Title: Drosophila melanogaster Noc2 Nucleolar complex protein 2

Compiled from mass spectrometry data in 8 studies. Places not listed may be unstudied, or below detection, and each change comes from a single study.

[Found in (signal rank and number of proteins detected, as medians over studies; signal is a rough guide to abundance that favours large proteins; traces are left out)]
• embryo: no. 1000 of 1600 (1 study)
• S2R+ cells: no. 1800 of 4200 (1 study)
• prepupa: no. 3600 of 6900 (1 study)

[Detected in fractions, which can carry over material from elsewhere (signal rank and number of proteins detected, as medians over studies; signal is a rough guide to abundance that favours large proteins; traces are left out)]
• L2-4 cells, final pellet: no. 790 of 3300 (1 study)
• Kc167 cells, nucleus: no. 850 of 3600 (1 study)
• embryo, nucleus: no. 970 of 3600 (1 study)

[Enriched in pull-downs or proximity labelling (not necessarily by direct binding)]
• NeutrAvidin pull-downs of biotinylated proteins from fat body of Drosophila melanogaster larvae 6 h after wing imaginal disc ablation; cytosolic V5-TurboID vs lacZ without TurboID: quantified only in cytosolic V5-TurboID (n=3)
• NeutrAvidin pull-downs of biotinylated proteins from fat body of Drosophila melanogaster larvae 0 h after wing imaginal disc ablation; cytosolic V5-TurboID vs lacZ without TurboID: 2.9x (n=3)
• NeutrAvidin pull-downs of biotinylated proteins from fat body of non-ablated Drosophila melanogaster larvae, sampled at the 0 h time point; cytosolic V5-TurboID vs lacZ without TurboID: quantified only in cytosolic V5-TurboID (n=3)
• oligo-dT polyA+ RNA pull-downs from Drosophila S2 cells; UV crosslinked vs non-crosslinked: 3.9x (n=3)